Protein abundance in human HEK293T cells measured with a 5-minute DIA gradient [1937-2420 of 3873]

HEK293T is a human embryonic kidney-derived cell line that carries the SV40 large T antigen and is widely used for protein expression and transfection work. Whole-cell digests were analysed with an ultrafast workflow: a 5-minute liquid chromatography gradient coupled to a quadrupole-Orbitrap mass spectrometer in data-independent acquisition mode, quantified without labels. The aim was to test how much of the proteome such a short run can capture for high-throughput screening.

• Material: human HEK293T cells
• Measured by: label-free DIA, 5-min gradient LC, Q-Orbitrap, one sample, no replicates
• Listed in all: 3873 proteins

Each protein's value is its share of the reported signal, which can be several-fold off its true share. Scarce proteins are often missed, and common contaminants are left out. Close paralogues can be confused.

Gene name	Description	Amount (ppm)
BCKDHB	2-oxoisovalerate dehydrogenase subunit beta, mitochondrial	71
SWAP70	Switch-associated protein 70	71
MAP4K4	Mitogen-activated protein kinase kinase kinase kinase 4	71
SEL1L	Protein sel-1 homolog 1	70
DNASE2	Deoxyribonuclease-2-alpha	70
COPS7A	COP9 signalosome complex subunit 7a	70
ACSS2	Acetyl-coenzyme A synthetase, cytoplasmic	70
POFUT1	GDP-fucose protein O-fucosyltransferase 1	70
POLR3C	DNA-directed RNA polymerase III subunit RPC3	70
ERH	Enhancer of rudimentary homolog	70
NOP9	Nucleolar protein 9	70
MANBA	Beta-mannosidase	70
MYO1D	Unconventional myosin-Id	70
SAE1	SUMO-activating enzyme subunit 1	70
CPS1	Carbamoyl-phosphate synthase [ammonia], mitochondrial	70
XIAP	E3 ubiquitin-protein ligase XIAP	70
YBX3	Y-box-binding protein 3	70
TOR1A	Torsin-1A	70
CC2D1A	Coiled-coil and C2 domain-containing protein 1A	70
NUDT16	U8 snoRNA-decapping enzyme	69
WDFY1	WD repeat and FYVE domain-containing protein 1	69
DNTTIP2	Deoxynucleotidyltransferase terminal-interacting protein 2	69
STK39	STE20/SPS1-related proline-alanine-rich protein kinase	69
PRP4K	Serine/threonine-protein kinase PRP4 homolog	69
ANK3	Ankyrin-3	69
DPYSL3	Dihydropyrimidinase-related protein 3	69
TMEM214	Transmembrane protein 214	69
SRC	Proto-oncogene tyrosine-protein kinase Src	69
IQCB1	IQ calmodulin-binding motif-containing protein 1	69
CPSF3	Cleavage and polyadenylation specificity factor subunit 3	69
ABCB7	Iron-sulfur clusters transporter ABCB7, mitochondrial	69
SPR	Sepiapterin reductase	69
PPIL4	Peptidyl-prolyl cis-trans isomerase-like 4	69
WTAP	Pre-mRNA-splicing regulator WTAP	69
SYNE2	Nesprin-2	69
HAX1	HCLS1-associated protein X-1	69
ATP6V0A1	V-type proton ATPase 116 kDa subunit a 1	69
MORF4L1	Mortality factor 4-like protein 1	69
POLRMT	DNA-directed RNA polymerase, mitochondrial	68
MSTO1	Protein misato homolog 1	68
PGM3	Phosphoacetylglucosamine mutase	68
SART1	U4/U6.U5 tri-snRNP-associated protein 1	68
MAP2K4	Dual specificity mitogen-activated protein kinase kinase 4	68
PTBP3	Polypyrimidine tract-binding protein 3	68
SMAD3	Mothers against decapentaplegic homolog 3	68
ILKAP	Integrin-linked kinase-associated serine/threonine phosphatase 2C	68
ACSS3	Acyl-CoA synthetase short-chain family member 3, mitochondrial	68
TELO2	Telomere length regulation protein TEL2 homolog	68
TMED4	Transmembrane emp24 domain-containing protein 4	68
WASF2	Actin-binding protein WASF2	68
ATP13A1	Endoplasmic reticulum transmembrane helix translocase	68
DDX56	Probable ATP-dependent RNA helicase DDX56	68
PTK2	Focal adhesion kinase 1	68
SPART	Spartin	68
CSNK1A1	Casein kinase I isoform alpha	68
PPP1R13L	RelA-associated inhibitor	68
CDKN2A	Cyclin-dependent kinase inhibitor 2A	68
WDR37	WD repeat-containing protein 37	68
UTRN	Utrophin	68
MFAP1	Microfibrillar-associated protein 1	68
CLASP1	CLIP-associating protein 1	67
GLS	Glutaminase kidney isoform, mitochondrial	67
FAM120A	Constitutive coactivator of PPAR-gamma-like protein 1	67
TLE3	Transducin-like enhancer protein 3	67
ORC2	Origin recognition complex subunit 2	67
CUL2	Cullin-2	67
RAD54L2	Helicase ARIP4	67
BMS1	Ribosome biogenesis protein BMS1 homolog	67
AKR1B1	Aldo-keto reductase family 1 member B1	67
ARPC5L	Actin-related protein 2/3 complex subunit 5-like protein	67
SRRM1	Serine/arginine repetitive matrix protein 1	67
GPR89A/GPR89B	Golgi pH regulator A	67
TAOK1	Serine/threonine-protein kinase TAO1	67
KDM1A	Lysine-specific histone demethylase 1A	67
SHOC2	Leucine-rich repeat protein SHOC-2	67
ACOT7	Cytosolic acyl coenzyme A thioester hydrolase	67
SPCS3	Signal peptidase complex subunit 3	67
CUL1	Cullin-1	67
ARG2	Arginase-2, mitochondrial	67
TRNT1	CCA tRNA nucleotidyltransferase 1, mitochondrial	66
LPP	Lipoma-preferred partner	66
STRN3	Striatin-3	66
NDC80	Kinetochore protein NDC80 homolog	66
ZNF280C	Zinc finger protein 280C	66
PIGT	GPI-anchor transamidase component PIGT	66
TERF2IP	Telomeric repeat-binding factor 2-interacting protein 1	66
KIF4A	Chromosome-associated kinesin KIF4A	66
QTRT1	Queuine tRNA-ribosyltransferase catalytic subunit 1	66
FKBP7	Peptidyl-prolyl cis-trans isomerase FKBP7	66
YTHDF2	YTH domain-containing family protein 2	66
LMAN1	Protein ERGIC-53	66
AKAP1	A-kinase anchor protein 1, mitochondrial	66
IMPDH1	Inosine-5'-monophosphate dehydrogenase 1	66
NCBP3	Nuclear cap-binding protein subunit 3	66
SAR1B	Small COPII coat GTPase SAR1B	65
AP3S1	AP-3 complex subunit sigma-1	65
MOGS	Mannosyl-oligosaccharide glucosidase	65
STAU2	Double-stranded RNA-binding protein Staufen homolog 2	65
PTGFRN	Prostaglandin F2 receptor negative regulator	65
MGME1	Mitochondrial genome maintenance exonuclease 1	65
TMED10	Transmembrane emp24 domain-containing protein 10	65
BCKDHA	2-oxoisovalerate dehydrogenase subunit alpha, mitochondrial	65
POU2F1	POU domain, class 2, transcription factor 1	65
SH3GL1	Endophilin-A2	65
ARHGEF2	Rho guanine nucleotide exchange factor 2	65
RPTOR	Regulatory-associated protein of mTOR	65
ATPAF2	ATP synthase mitochondrial F1 complex assembly factor 2	65
ANK2	Ankyrin-2	65
SRFBP1	Serum response factor-binding protein 1	65
GBE1	1,4-alpha-glucan-branching enzyme	65
NDC1	Nucleoporin NDC1	65
POLR3D	DNA-directed RNA polymerase III subunit RPC4	65
WDR6	tRNA (34-2'-O)-methyltransferase regulator WDR6	65
OGT	UDP-N-acetylglucosamine--peptide N-acetylglucosaminyltransferase 110 kDa subunit	65
SPINDOC	Spindlin interactor and repressor of chromatin-binding protein	65
RNF2	E3 ubiquitin-protein ligase RING2	65
SCARB1	Scavenger receptor class B member 1	64
SNX1	Sorting nexin-1	64
CPT1A	Carnitine O-palmitoyltransferase 1, liver isoform	64
GRIPAP1	GRIP1-associated protein 1	64
GRSF1	G-rich sequence factor 1	64
MACF1	Microtubule-actin cross-linking factor 1, isoforms 1/2/3/4/5	64
MAP2K6	Dual specificity mitogen-activated protein kinase kinase 6	64
GORASP2	Golgi reassembly-stacking protein 2	64
SRPK2	SRSF protein kinase 2	64
GMPPA	Mannose-1-phosphate guanylyltransferase regulatory subunit alpha	64
GIPC1	PDZ domain-containing protein GIPC1	64
LRRC57	Leucine-rich repeat-containing protein 57	64
PPP1R10	Serine/threonine-protein phosphatase 1 regulatory subunit 10	64
AKT1S1	Proline-rich AKT1 substrate 1	64
DOCK7	Dedicator of cytokinesis protein 7	64
ELOC	Elongin-C	64
CAST	Calpastatin	64
AASS	Alpha-aminoadipic semialdehyde synthase, mitochondrial	64
DYNC1I2	Cytoplasmic dynein 1 intermediate chain 2	64
KMT2A	Histone-lysine N-methyltransferase 2A	64
FAM8A1	Protein FAM8A1	64
LZTFL1	Leucine zipper transcription factor-like protein 1	64
AK1	Adenylate kinase isoenzyme 1	64
FMR1	Fragile X messenger ribonucleoprotein 1	64
TATDN3	Deoxyribonuclease TATDN3	64
WDCP	WD repeat and coiled-coil-containing protein	63
BAIAP2	BAR/IMD domain-containing adapter protein 2	63
MTOR	Serine/threonine-protein kinase mTOR	63
NGDN	Neuroguidin	63
EXOSC2	Exosome complex component RRP4	63
MVB12A	Multivesicular body subunit 12A	63
TAF1C	TATA box-binding protein-associated factor RNA polymerase I subunit C	63
TOM1	Target of Myb1 membrane trafficking protein	63
DDX31	ATP-dependent DNA helicase DDX31	63
CUL4A	Cullin-4A	63
TATDN1	Deoxyribonuclease TATDN1	63
SEC23B	Protein transport protein Sec23B	63
DDX24	ATP-dependent RNA helicase DDX24	63
SPC25	Kinetochore protein Spc25	63
TASOR	Protein TASOR	63
RPUSD2	Pseudouridylate synthase RPUSD2	63
TYMS	Thymidylate synthase	63
ROCK1	Rho-associated protein kinase 1	63
MVD	Diphosphomevalonate decarboxylase	63
FSCN1	Fascin	63
URI1	Unconventional prefoldin RPB5 interactor 1	62
ATP6V1H	V-type proton ATPase subunit H	62
METTL3	N(6)-adenosine-methyltransferase catalytic subunit METTL3	62
EPDR1	Mammalian ependymin-related protein 1	62
ATP11C	Phospholipid-transporting ATPase IG	62
TMTC3	Protein O-mannosyl-transferase TMTC3	62
LARP4	La-related protein 4	62
KHDRBS3	KH domain-containing, RNA-binding, signal transduction-associated protein 3	62
MORC3	MORC family CW-type zinc finger protein 3	62
PDCD11	Protein RRP5 homolog	62
NDUFA10	NADH dehydrogenase [ubiquinone] 1 alpha subcomplex subunit 10, mitochondrial	62
CCAR1	Cell division cycle and apoptosis regulator protein 1	62
ULK3	Serine/threonine-protein kinase ULK3	62
LYN	Tyrosine-protein kinase Lyn	62
PHIP	PH-interacting protein	62
WDR4	tRNA (guanine-N(7)-)-methyltransferase non-catalytic subunit WDR4	62
PLS1	Plastin-1	62
MAPRE2	Microtubule-associated protein RP/EB family member 2	62
ARF3/ARF1	ADP-ribosylation factor 3	62
BRPF1	Peregrin	62
UBR7	Putative E3 ubiquitin-protein ligase UBR7	62
SPAG9	C-Jun-amino-terminal kinase-interacting protein 4	62
GTF2F2	General transcription factor IIF subunit 2	62
SQSTM1	Sequestosome-1	62
UBE4B	Ubiquitin conjugation factor E4 B	62
DFFB	DNA fragmentation factor subunit beta	62
ZPR1	Zinc finger protein ZPR1	62
UTP6	U3 small nucleolar RNA-associated protein 6 homolog	62
DHPS	Deoxyhypusine synthase	62
SDSL	Serine dehydratase-like	62
ELAVL4/ELAVL2	ELAV-like protein 4	61
TARBP1	tRNA (guanosine(18)-2'-O)-methyltransferase TARBP1	61
RNF113A	E3 ubiquitin-protein ligase RNF113A	61
PDE6D	Retinal rod rhodopsin-sensitive cGMP 3',5'-cyclic phosphodiesterase subunit delta	61
GBF1	Golgi-specific brefeldin A-resistance guanine nucleotide exchange factor 1	61
RNF40	E3 ubiquitin-protein ligase BRE1B	61
RAB22A	Ras-related protein Rab-22A	61
BMP8B	Bone morphogenetic protein 8B	61
GID8	Glucose-induced degradation protein 8 homolog	61
ZNF598	E3 ubiquitin-protein ligase ZNF598	61
GOPC	Golgi-associated PDZ and coiled-coil motif-containing protein	61
VAPB	Vesicle-associated membrane protein-associated protein B/C	61
MED17	Mediator of RNA polymerase II transcription subunit 17	61
FBXL18	F-box/LRR-repeat protein 18	61
IWS1	Protein IWS1 homolog	61
ISCA2	Iron-sulfur cluster assembly 2 homolog, mitochondrial	61
CHAF1B	Chromatin assembly factor 1 subunit B	61
PTPRF	Receptor-type tyrosine-protein phosphatase F	61
CETN2	Centrin-2	61
NRM	Nurim	61
RBP1	Retinol-binding protein 1	61
CEP97	Centrosomal protein of 97 kDa	61
SMARCC2	SWI/SNF complex subunit SMARCC2	61
TBL1X	F-box-like/WD repeat-containing protein TBL1X	60
EXOC5	Exocyst complex component 5	60
PARG	Poly(ADP-ribose) glycohydrolase	60
APOBEC3C	DNA dC->dU-editing enzyme APOBEC-3C	60
PAXBP1	PAX3- and PAX7-binding protein 1	60
ANXA6	Annexin A6	60
AGPS	Alkyldihydroxyacetonephosphate synthase, peroxisomal	60
SLC25A12	Electrogenic aspartate/glutamate antiporter SLC25A12, mitochondrial	60
AURKB	Aurora kinase B	60
NRF1	Nuclear respiratory factor 1	60
HK2	Hexokinase-2	60
AATF	Protein AATF	60
PIPSL	Putative PIP5K1A and PSMD4-like protein	60
SMPDL3B	Acid sphingomyelinase-like phosphodiesterase 3b	60
AACS	Acetoacetyl-CoA synthetase	60
ACSL1	Long-chain-fatty-acid--CoA ligase 1	60
MON2	Protein MON2 homolog	60
CGGBP1	CGG triplet repeat-binding protein 1	60
AFG3L2	Mitochondrial inner membrane m-AAA protease component AFG3L2	60
SMCHD1	Structural maintenance of chromosomes flexible hinge domain-containing protein 1	60
NUB1	NEDD8 ultimate buster 1	59
KNOP1	Lysine-rich nucleolar protein 1	59
LIMA1	LIM domain and actin-binding protein 1	59
NELFE	Negative elongation factor E	59
GGA3	ADP-ribosylation factor-binding protein GGA3	59
COIL	Coilin	59
TRMT1	tRNA (guanine(26)-N(2))-dimethyltransferase	59
DHX57	Putative ATP-dependent RNA helicase DHX57	59
NME4	Nucleoside diphosphate kinase, mitochondrial	59
YIF1B	Protein YIF1B	59
HSD17B7	3-keto-steroid reductase/17-beta-hydroxysteroid dehydrogenase 7	59
CDC23	Cell division cycle protein 23 homolog	59
CMTR1	Cap-specific mRNA (nucleoside-2'-O-)-methyltransferase 1	59
PPAN	Suppressor of SWI4 1 homolog	59
BCS1L	Mitochondrial chaperone BCS1	59
PIK3C3	Phosphatidylinositol 3-kinase catalytic subunit type 3	59
BRAT1	Integrator complex assembly factor BRAT1	59
PFDN5	Prefoldin subunit 5	59
WDR70	WD repeat-containing protein 70	59
MED4	Mediator of RNA polymerase II transcription subunit 4	59
CDC73	Parafibromin	58
COG3	Conserved oligomeric Golgi complex subunit 3	58
SAP30	Histone deacetylase complex subunit SAP30	58
PHF6	PHD finger protein 6	58
HTATSF1	17S U2 SnRNP complex component HTATSF1	58
IPO8	Importin-8	58
ACAA1	3-ketoacyl-CoA thiolase, peroxisomal	58
GPR180	Integral membrane protein GPR180	58
DHCR7	7-dehydrocholesterol reductase	58
EIPR1	EARP and GARP complex-interacting protein 1	58
DCAKD	Dephospho-CoA kinase domain-containing protein	58
DNAJA2	DnaJ homolog subfamily A member 2	58
BPTF	Nucleosome-remodeling factor subunit BPTF	58
TNPO3	Transportin-3	58
PLOD3	Multifunctional procollagen lysine hydroxylase and glycosyltransferase LH3	58
POLR3F	DNA-directed RNA polymerase III subunit RPC6	58
GNL2	Nucleolar GTP-binding protein 2	58
NOP16	Nucleolar protein 16	58
NUBPL	Iron-sulfur cluster transfer protein NUBPL	58
HOXB9	Homeobox protein Hox-B9	58
LRRFIP2	Leucine-rich repeat flightless-interacting protein 2	58
MRPL19	Large ribosomal subunit protein bL19m	58
PTDSS1	Phosphatidylserine synthase 1	58
NUDCD3	NudC domain-containing protein 3	57
SCAMP3	Secretory carrier-associated membrane protein 3	57
DIPK2A	Divergent protein kinase domain 2A	57
TMEM68	DGAT1/2-independent enzyme synthesizing storage lipids	57
VRK1	Serine/threonine-protein kinase VRK1	57
SCAMP1	Secretory carrier-associated membrane protein 1	57
YTHDC2	3'-5' RNA helicase YTHDC2	57
FLII	Protein flightless-1 homolog	57
SMARCAD1	SWI/SNF-related matrix-associated actin-dependent regulator of chromatin subfamily A containing DEAD/H box 1	57
SNAP23	Synaptosomal-associated protein 23	57
ACBD6	Acyl-CoA-binding domain-containing protein 6	57
MED14	Mediator of RNA polymerase II transcription subunit 14	57
LSG1	Large subunit GTPase 1 homolog	57
AHCTF1	Protein ELYS	57
RANBP9	Ran-binding protein 9	57
IDE	Insulin-degrading enzyme	57
ERCC3	General transcription and DNA repair factor IIH helicase/translocase subunit XPB	57
RBBP6	E3 ubiquitin-protein ligase RBBP6	57
YTHDF3	YTH domain-containing family protein 3	57
ZNF384	Zinc finger protein 384	57
EXOSC3	Exosome complex component RRP40	56
CPD	Carboxypeptidase D	56
UXT	Protein UXT	56
CHMP4A	Charged multivesicular body protein 4a	56
PLOD1	Procollagen-lysine,2-oxoglutarate 5-dioxygenase 1	56
EXOC8	Exocyst complex component 8	56
XPC	DNA repair protein complementing XP-C cells	56
VASP	Vasodilator-stimulated phosphoprotein	56
STK10	Serine/threonine-protein kinase 10	56
TTC19	Tetratricopeptide repeat protein 19, mitochondrial	56
STRBP	Spermatid perinuclear RNA-binding protein	56
KLC2	Kinesin light chain 2	56
POLR1C	DNA-directed RNA polymerases I and III subunit RPAC1	56
NOL10	Nucleolar protein 10	56
NCKIPSD	NCK-interacting protein with SH3 domain	56
CTR9	RNA polymerase-associated protein CTR9 homolog	55
STX18	Syntaxin-18	55
MAPK3	Mitogen-activated protein kinase 3	55
CSRP2	Cysteine and glycine-rich protein 2	55
DDX49	Probable ATP-dependent RNA helicase DDX49	55
NFXL1	NF-X1-type zinc finger protein NFXL1	55
ANKRD28	Serine/threonine-protein phosphatase 6 regulatory ankyrin repeat subunit A	55
MPRIP	Myosin phosphatase Rho-interacting protein	55
PHB2	Prohibitin-2	55
RRAGA	Ras-related GTP-binding protein A	55
YLPM1	YLP motif-containing protein 1	55
HSDL1	Inactive hydroxysteroid dehydrogenase-like protein 1	55
TRMT1L	tRNA (guanine(27)-N(2))-dimethyltransferase	55
ATR	Serine/threonine-protein kinase ATR	55
GEMIN2	Gem-associated protein 2	55
PANK4	4'-phosphopantetheine phosphatase	55
MRPL11	Large ribosomal subunit protein uL11m	55
MRPL28	Large ribosomal subunit protein bL28m	55
NEFM	Neurofilament medium polypeptide	55
AHNAK	Neuroblast differentiation-associated protein AHNAK	55
PDK1	[Pyruvate dehydrogenase (acetyl-transferring)] kinase isozyme 1, mitochondrial	55
INTS7	Integrator complex subunit 7	55
TRRAP	Transformation/transcription domain-associated protein	54
LACTB2	Endoribonuclease LACTB2	54
SRSF6	Serine/arginine-rich splicing factor 6	54
ZZEF1	Zinc finger ZZ-type and EF-hand domain-containing protein 1	54
TUBB4A	Tubulin beta-4A chain	54
WASHC4	WASH complex subunit 4	54
HLCS	Biotin--protein ligase	54
HSPA13	Heat shock 70 kDa protein 13	54
TTF2	Transcription termination factor 2	54
EP400	E1A-binding protein p400	54
HDHD3	Haloacid dehalogenase-like hydrolase domain-containing protein 3	54
DNAJC13	DnaJ homolog subfamily C member 13	54
FAM114A2	Protein FAM114A2	54
IBA57	Iron-sulfur cluster assembly factor IBA57, mitochondrial	54
YY1	Transcriptional repressor protein YY1	54
ARID1B	AT-rich interactive domain-containing protein 1B	54
PTBP2	Polypyrimidine tract-binding protein 2	54
MORC2	ATPase MORC2	54
CDIPT	CDP-diacylglycerol--inositol 3-phosphatidyltransferase	54
DBR1	Lariat debranching enzyme	54
METTL1	tRNA (guanine-N(7)-)-methyltransferase	54
APOOL	MICOS complex subunit MIC27	54
CAMK2D	Calcium/calmodulin-dependent protein kinase type II subunit delta	54
TIA1	Cytotoxic granule associated RNA binding protein TIA1	54
LANCL2	LanC-like protein 2	54
TMEM65	Transmembrane protein 65	54
SENP3	Sentrin-specific protease 3	54
MRPS24	Small ribosomal subunit protein uS3m	54
DCUN1D5	DCN1-like protein 5	54
WDR11	WD repeat-containing protein 11	54
UBE3A	Ubiquitin-protein ligase E3A	53
OTUD6B	Deubiquitinase OTUD6B	53
CACNA2D1	Voltage-dependent calcium channel subunit alpha-2/delta-1	53
INTS1	Integrator complex subunit 1	53
TFIP11	Tuftelin-interacting protein 11	53
COQ8A	Atypical kinase COQ8A, mitochondrial	53
LRWD1	Leucine-rich repeat and WD repeat-containing protein 1	53
CTBP2	C-terminal-binding protein 2	53
RIOK1	Serine/threonine-protein kinase RIO1	53
MRPS10	Small ribosomal subunit protein uS10m	53
PUDP	Pseudouridine-5'-phosphatase	53
ZMPSTE24	CAAX prenyl protease 1 homolog	53
RABEPK	Rab9 effector protein with kelch motifs	53
MIA3	Transport and Golgi organization protein 1 homolog	53
MAK16	Protein MAK16 homolog	53
PRKCD	Protein kinase C delta type	53
PRXL2B	Prostamide/prostaglandin F synthase	53
PALLD	Palladin	53
IFIT5	Interferon-induced protein with tetratricopeptide repeats 5	53
MAIP1	m-AAA protease-interacting protein 1, mitochondrial	53
TRAPPC11	Trafficking protein particle complex subunit 11	53
ANAPC4	Anaphase-promoting complex subunit 4	53
NT5C2	Cytosolic purine 5'-nucleotidase	52
STAU1	Double-stranded RNA-binding protein Staufen homolog 1	52
ACP6	Lysophosphatidic acid phosphatase type 6	52
CD276	CD276 antigen	52
AP2S1	AP-2 complex subunit sigma	52
MRC2	C-type mannose receptor 2	52
CENPB	Major centromere autoantigen B	52
CCNA2	Cyclin-A2	52
RAPH1	Ras-associated and pleckstrin homology domains-containing protein 1	52
HPCAL1	Hippocalcin-like protein 1	52
TTC38	Tetratricopeptide repeat protein 38	52
CRNKL1	Crooked neck-like protein 1	52
CTDP1	RNA polymerase II subunit A C-terminal domain phosphatase	52
UBAC1	Ubiquitin-associated domain-containing protein 1	52
PM20D2	Xaa-Arg dipeptidase	52
ESYT2	Extended synaptotagmin-2	52
BABAM2	BRISC and BRCA1-A complex member 2	52
WASHC5	WASH complex subunit 5	52
CCDC86	Coiled-coil domain-containing protein 86	52
MIPEP	Mitochondrial intermediate peptidase	52
UBA5	Ubiquitin-like modifier-activating enzyme 5	52
ARRB2	Beta-arrestin-2	52
WBP2	WW domain-binding protein 2	52
ANLN	Anillin	52
RSL24D1	Probable ribosome biogenesis protein RLP24	52
HAGH	Hydroxyacylglutathione hydrolase, mitochondrial	52
ECE1	Endothelin-converting enzyme 1	52
DDX10	Probable ATP-dependent RNA helicase DDX10	52
USP19	Ubiquitin carboxyl-terminal hydrolase 19	51
IRS4	Insulin receptor substrate 4	51
C11orf68	UPF0696 protein C11orf68	51
DRG2	Developmentally-regulated GTP-binding protein 2	51
CNPY2	Protein canopy homolog 2	51
DUS3L	tRNA-dihydrouridine(47) synthase [NAD(P)(+)]-like	51
DYNC2H1	Cytoplasmic dynein 2 heavy chain 1	51
METTL16	RNA N(6)-adenosine-methyltransferase METTL16	51
RPE	Ribulose-phosphate 3-epimerase	51
PLCB3	1-phosphatidylinositol 4,5-bisphosphate phosphodiesterase beta-3	51
MAPKAPK2	MAP kinase-activated protein kinase 2	51
LEMD3	Inner nuclear membrane protein Man1	51
RAB3GAP1	Rab3 GTPase-activating protein catalytic subunit	51
STXBP1	Syntaxin-binding protein 1	51
L1RE1	LINE-1 retrotransposable element ORF1 protein	51
OSBPL9	Oxysterol-binding protein-related protein 9	51
GADD45GIP1	Large ribosomal subunit protein mL64	51
ORC3	Origin recognition complex subunit 3	51
OPA1	Dynamin-like GTPase OPA1, mitochondrial	51
NUP42	Nucleoporin NUP42	51
RAB32	Ras-related protein Rab-32	51
TUBGCP3	Gamma-tubulin complex component 3	51
TOE1	Target of EGR1 protein 1	50
PAIP1	Polyadenylate-binding protein-interacting protein 1	50
CNOT10	CCR4-NOT transcription complex subunit 10	50
SGPL1	Sphingosine-1-phosphate lyase 1	50
FNDC3A	Fibronectin type-III domain-containing protein 3A	50
SEC24A	Protein transport protein Sec24A	50
WDR46	WD repeat-containing protein 46	50
CUTC	Copper homeostasis protein cutC homolog	50
MTR	Methionine synthase	50
ABCB10	ATP-binding cassette sub-family B member 10, mitochondrial	50
CASP8	Caspase-8	50
PRKACB	cAMP-dependent protein kinase catalytic subunit beta	50
SELENOK	Selenoprotein K	50
COG6	Conserved oligomeric Golgi complex subunit 6	50
VAV2	Guanine nucleotide exchange factor VAV2	50
FMNL3	Formin-like protein 3	50
SNX6	Sorting nexin-6	50
CCDC51	Mitochondrial potassium channel	50
UROD	Uroporphyrinogen decarboxylase	50
MED15	Mediator of RNA polymerase II transcription subunit 15	50
NDUFB4	NADH dehydrogenase [ubiquinone] 1 beta subcomplex subunit 4	50
RPRD2	Regulation of nuclear pre-mRNA domain-containing protein 2	50
APIP	Methylthioribulose-1-phosphate dehydratase	50
RBM4	RNA-binding protein 4	50
CELF2	CUGBP Elav-like family member 2	50
SCRN2	Secernin-2	49
MPG	DNA-3-methyladenine glycosylase	49
SH3GLB2	Endophilin-B2	49
BAG5	BAG family molecular chaperone regulator 5	49
ATL2	Atlastin-2	49
DCPS	m7GpppX diphosphatase	49
PPP4R2	Serine/threonine-protein phosphatase 4 regulatory subunit 2	49
CDK6	Cyclin-dependent kinase 6	49
ELP4	Elongator complex protein 4	49
MTCH2	Mitochondrial carrier homolog 2	49
SUN2	SUN domain-containing protein 2	49
RMND1	Required for meiotic nuclear division protein 1 homolog	49
SREK1	Splicing regulatory glutamine/lysine-rich protein 1	49
ATP6AP2	Renin receptor	49
VPS51	Vacuolar protein sorting-associated protein 51 homolog	49
RBM25	RNA-binding protein 25	49
CTSA	Lysosomal protective protein	49
TMED3	Transmembrane emp24 domain-containing protein 3	49
BPNT1	3'(2'),5'-bisphosphate nucleotidase 1	49
TWF1	Twinfilin-1	49
RPS6KA1	Ribosomal protein S6 kinase alpha-1	49
RPIA	Ribose-5-phosphate isomerase	49
TOPBP1	DNA topoisomerase 2-binding protein 1	49